Title: VPS39, VPS39 subunit of HOPS complex, Gallus gallus

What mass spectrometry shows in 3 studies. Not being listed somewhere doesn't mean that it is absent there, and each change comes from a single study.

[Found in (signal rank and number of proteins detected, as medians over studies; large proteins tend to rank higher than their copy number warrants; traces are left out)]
- brain — #2900 of 6300 (1 study)
- DT40 cells — #2800 of 6100 (1 study)
- liver — #3700 of 5300 (1 study)